## Bos taurus FCER1G – High affinity immunoglobulin epsilon receptor subunit gamma

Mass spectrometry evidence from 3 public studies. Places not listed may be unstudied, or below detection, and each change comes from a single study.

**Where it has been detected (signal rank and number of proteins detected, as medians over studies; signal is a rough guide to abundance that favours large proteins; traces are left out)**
• milk somatic cells — #430 of 1500 (1 study)
• testis — #2700 of 4400 (1 study)

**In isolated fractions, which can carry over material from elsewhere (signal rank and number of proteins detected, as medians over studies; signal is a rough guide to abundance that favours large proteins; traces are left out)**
• blood serum, filter-retained particles — #190 of 1100 (1 study)